# Troponin I 3 (tni-3) in Caenorhabditis elegans

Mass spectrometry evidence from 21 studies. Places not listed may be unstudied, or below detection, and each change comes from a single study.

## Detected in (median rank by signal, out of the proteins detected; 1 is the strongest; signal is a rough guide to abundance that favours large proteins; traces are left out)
- whole organism: rank 840 of 4500 (5 studies, 420 to 1000)
- whole worm: rank 620 of 1400 (1 study)
- whole body: rank 1400 of 5100 (5 studies, 870 to 2100)
- L4 larva: rank 1300 of 3800 (2 studies, 1100 to 1400)
- whole animal: rank 1600 of 5000 (3 studies, 630 to 2000)
- adult worm: rank 1100 of 2100 (1 study)
- young adult: rank 1700 of 4900 (3 studies, 710 to 2300)
- dauer larva: rank 1900 of 3100 (1 study)
- gravid adult: rank 2300 of 3400 (1 study)

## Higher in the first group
- single whole aged Caenorhabditis elegans worms | mobility class C vs mobility class B | 1.6× (n=10)